## Homo sapiens CARD9, Caspase recruitment domain-containing protein 9

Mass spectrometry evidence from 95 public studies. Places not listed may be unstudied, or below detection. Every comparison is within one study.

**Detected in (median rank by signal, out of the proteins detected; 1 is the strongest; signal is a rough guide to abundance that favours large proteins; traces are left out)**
• tear fluid	#480 of 2400 (2 studies, 390 to 560)
• amniotic fluid	#420 of 1700 (2 studies, 320 to 520)
• iPSC-derived microglia	#1300 of 6700 (2 studies, 890 to 1800)
• THP-1 cells	#1400 of 5500 (12 studies, middle half 1300 to 2200)
• THP-1 macrophages (Homo sapiens with Vaccinia virus)	#1600 of 7200 (1 study)
• monocytes	#1300 of 3900 (1 study)
• THP-1 cells (Homo sapiens with Semliki Forest virus)	#1800 of 4900 (1 study)
• HL-60 cells	#2000 of 5700 (3 studies, 1400 to 3300)
• THP-1 macrophages	#2000 of 4900 (7 studies, 1100 to 3800)
• MV4-11 cells	#2400 of 6300 (6 studies, 1800 to 4700)
• BT-20 cells	#2400 of 6000 (2 studies, 1900 to 2900)
• intermediate monocytes	#2100 of 4100 (1 study)
• bronchoalveolar lavage fluid	#2200 of 4600 (1 study)
• PLB-985 cells	#2600 of 5900 (1 study)
• SKM-1 cells	#2600 of 6000 (1 study)
• monocyte-derived macrophages	#2600 of 5800 (5 studies, 1900 to 4100)
• circulating osteoprogenitor cells	#1900 of 2900 (1 study)
• low-grade serous ovarian cancer cells	#2100 of 3400 (1 study)
• leukemic stem/progenitor cells	#3200 of 7800 (1 study)
• OCI-AML3 cells	#2700 of 5200 (2 studies, 2400 to 2900)
• iPSC-derived macrophages	#3300 of 7200 (2 studies, 2300 to 4200)
• pleura	#2900 of 5500 (1 study)
• mature monocyte-derived dendritic cells (Homo sapiens with human herpesvirus 1)	#2400 of 3800 (1 study)
• H460 cells	#3200 of 6500 (1 study)
• blood platelets	#2700 of 4100 (1 study)
• ML-2 cells	#3200 of 5800 (1 study)
• OCI-AML2 cells	#3300 of 6100 (1 study)
• monocyte-derived mature dendritic cells (Homo sapiens with Human alphaherpesvirus 1)	#2600 of 3900 (1 study)
• peripheral blood AML blasts	#3100 of 5500 (1 study)
• microglia	#3600 of 7200 (1 study)
• AML cells	#3300 of 6000 (3 studies, 3200 to 3600)
• NB4 cells	#3400 of 6000 (1 study)
• U937 cells	#3300 of 5400 (2 studies, 3000 to 3700)
• Mono-Mac-6 cells	#3500 of 6000 (1 study)
• MM6 cells	#3600 of 5900 (1 study)
• K562 cells	#4000 of 7200 (6 studies, 3300 to 4700)
• U1 cells (Homo sapiens with Human immunodeficiency virus 1)	#3900 of 6400 (1 study)
• neutrophils	#3400 of 5000 (1 study)
• peripheral blood leukemia cells	#3700 of 5600 (3 studies, 3100 to 3800)
• UT-7 cells	#3800 of 5900 (1 study)
• HepG2 cells	#4500 of 8400 (2 studies, 4400 to 4700)
• RS4;11 cells	#3800 of 5800 (1 study)
• CD34+ hematopoietic stem/progenitor cells	#4200 of 7000 (1 study)
• ME-1 cells	#3900 of 5800 (1 study)
• peripheral blood mononuclear cells	#4100 of 6500 (2 studies, 3800 to 4400)
• mobilized peripheral blood CD34+ cells	#4700 of 8300 (1 study)
• SU.86.86 cells	#4700 of 7900 (1 study)
• SW480 cells	#5000 of 8500 (3 studies, 3800 to 6200)
• SW620 cells	#4600 of 7200 (2 studies, 4000 to 5200)
• HT-29 cells	#5200 of 9100 (3 studies, 3900 to 5600)
• ovarian tumor	#5400 of 8900 (1 study)
• 1321N1 cells	#6600 of 11000 (1 study)
• MDA-MB-468 cells	#6700 of 11000 (1 study)
• colorectal tumor	#6800 of 10000 (1 study)
• Huh7 cells	#7300 of 11000 (1 study)

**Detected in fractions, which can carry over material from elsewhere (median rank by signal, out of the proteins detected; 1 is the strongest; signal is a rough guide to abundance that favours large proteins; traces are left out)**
• blood plasma, depleted of abundant proteins	#550 of 2200 (1 study)

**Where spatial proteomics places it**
• cytosol	THP-1 cells

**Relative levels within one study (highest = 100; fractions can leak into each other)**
• HCC1187 cells 100, SK-BR-3 cells 50, BT-549 cells 30, HCC1937 cells 28, down to HCC1954 cells 22
• BT-20 cells 100, HCC1419 cells 19, HCC1143 cells 14, SUM149PT cells 12, down to MDA-MB-157 cells 10
• SUM185PE cells 100, HCC1599 cells 26, HCC2157 cells 22, MDA-MB-468 cells 21, down to MDA-MB-231 cells 17
• MM1 cells 100, OCI-AML3 cells 85, MV4-11 cells 77, SKM-1 cells 76, down to SD-1 cells 4
• ALL-PO cells 100, Kasumi-10 cells 74, MHH-CALL-3 cells 72, COG-LL-356h cells 56, down to MOLT-4 cells 8
• fractions of blood plasma: whole 100
• NOMO-1 cells 100, MOLM-16 cells 88, K562 cells 13

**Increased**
• human Calu-3 lung adenocarcinoma cells | ancestral SARS-CoV-2 (7 days) vs UV-inactivated ancestral virus | 2x (n=3)
• human Calu-3 lung adenocarcinoma cells | ancestral SARS-CoV-2 (7 days) vs not infected | 2x (n=3)
• human Calu-3 lung adenocarcinoma cells | alpha variant SARS-CoV-2 (7 days) vs not infected | 2x (n=3)
• differentiated epithelial cells of human colon organoids grown in vitro vs stem cells of human colon organoids grown in vitro | differentiated cells vs stem cells | 1.7x (n=3)
• human macrophages cultured on type I collagen | M2a vs M1 polarization, both in 2D culture | 3.4x (n=2)
• human monocyte-derived M1 macrophages (M-CSF differentiated, then LPS and IFN-γ for 2 days) | extracellular ORF8 (12 h) vs mock | 1.6x (n=3)
• saliva of adult women | Sjögren's disease vs healthy controls | 6.7x (n=19)
• human SW620 colorectal adenocarcinoma cells vs human SW480 colorectal adenocarcinoma cells | SW620 vs SW480 cells | 1.9x (n=3)
• PMA-differentiated human THP-1 macrophages | M2-like polarization (IL-4 + IL-13) vs M0 macrophages | 1.7x (n=3)
• human U937 promonocytic cells | DON vs untreated | 1.3x (n=3)

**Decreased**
• human HL-60 acute myeloid leukemia cells | venetoclax-azacitidine resistant subline vs parental | 4x (n=4)
• human K562 leukemia cells | CDS2 knockout vs control sgRNA | 1.6x (n=4)
• human K562 chronic myeloid leukemia cells and their imatinib-resistant derivative ImR | imatinib-resistant ImR vs parental K562, both drug-free | 1.8x (n=4)
• human K562 cells stably transduced with a lentiviral vector | LIN28A overexpression vs empty vector | 1.6x (n=3)
• extracellular vesicles secreted by human MOLM-14 acute myeloid leukemia cells | 100 nM crenolanib vs DMSO control | 1.5x (n=3)
• extracellular vesicles secreted by human MOLM-14 acute myeloid leukemia cells | 10 nM crenolanib plus 50 nM HPI-1 vs DMSO control | 1.5x (n=3)
• in vitro polarized macrophages derived from blood monocytes of healthy donors | M1 polarization (LPS + IFN-gamma) vs M2 polarization (IL-4 + IL-13) | 2x (n=3)
• monocyte-derived myeloid cells from healthy human blood donors | CAF-induced MDSC vs immature dendritic cells | 2.5x (n=3)
• human SH-SY5Y neuroblastoma cells | differentiated vs undifferentiated, wild type | quantified only in Undiff WT (n=3)
• human SW620 colorectal adenocarcinoma cells | Pladienolide B (1.5 nM, 48 h) vs untreated | 1.3x (n=3)
• human THP-1 cells | Semliki Forest virus infection vs mock | 1.5x (n=4)

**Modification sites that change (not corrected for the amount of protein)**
• S2 phosphorylation (Q9H257): human OVCAR5 ovarian cancer cells | cisplatin for 24 h vs untreated, V5 control cells | 2.2x lower (n=4)
• S498 phosphorylation (Q9H257): human 59M ovarian cancer cells | CT45 siRNA vs control siRNA, untreated | 1.7x higher (n=4)